## LEA1 U2 small nuclear ribonucleoprotein A' in Saccharomyces cerevisiae

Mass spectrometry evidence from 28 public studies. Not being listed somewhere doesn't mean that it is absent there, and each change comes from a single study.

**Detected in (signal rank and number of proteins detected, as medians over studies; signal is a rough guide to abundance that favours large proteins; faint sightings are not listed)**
  cultured cells [rank 2100 of 3800 (27 studies, middle half 1700 to 2500)]

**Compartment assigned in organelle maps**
  nucleus [yeast cells]

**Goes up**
  nitrogen limitation (C/N 30) vs carbon limitation, in Saccharomyces cerevisiae chemostat cultures at dilution rate 0.2 per hour: 1.7× (n=2)
  nitrogen limitation (C/N 50) vs carbon limitation, in Saccharomyces cerevisiae chemostat cultures at dilution rate 0.2 per hour: 2× (n=2)
  8 mM DTT (2 h) vs untreated, in whole-cell homogenate of Saccharomyces cerevisiae (strain SSY122) cells grown in SCD medium: 1.7× (n=3)

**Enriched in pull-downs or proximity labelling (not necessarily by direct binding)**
  FLAG-tagged Jlp2 pull-down vs HA-tagged Jlp2 control, in anti-FLAG pull-downs from Saccharomyces cerevisiae cells: 26× (n=4)